Title: Protein changes in human ChiPS4 induced pluripotent stem cells after 24 hours of the SUMO E1 inhibitor ML792

ChiPS4 human induced pluripotent stem cells were treated with 400 nM ML792 for 24 hours and compared with DMSO-treated cells by label-free whole-proteome analysis. ML792 blocks the SUMO-activating enzyme, so SUMO conjugation is lost as SUMO proteases remove existing modifications. Removing SUMO from chromatin-bound targets is thought to weaken the pluripotency network rather than to remodel the whole proteome.

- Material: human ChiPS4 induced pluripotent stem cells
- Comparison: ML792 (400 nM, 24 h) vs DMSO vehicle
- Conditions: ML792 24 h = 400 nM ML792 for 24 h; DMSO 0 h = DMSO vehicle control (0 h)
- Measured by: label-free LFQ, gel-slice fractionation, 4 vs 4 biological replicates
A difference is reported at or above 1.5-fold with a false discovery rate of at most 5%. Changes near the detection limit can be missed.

Of 4390 proteins tested, 3 were higher and 1 lower in “ML792 24 h” than in “DMSO 0 h”.

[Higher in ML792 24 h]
- CCT5 T-complex protein 1 subunit epsilon [P48643]; 4.9x
- SLC29A1 Equilibrative nucleoside transporter 1 [Q99808]; 2.2x
- HSPB1 Heat shock protein beta-1 [P04792]; 2.2x

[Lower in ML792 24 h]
- TNC Tenascin [P24821]; 2.2x

Very few proteins shift at this early point. The chaperonin subunit CCT5 rises almost five-fold, alongside the nucleoside transporter SLC29A1 and HSPB1, while the extracellular matrix protein tenascin falls.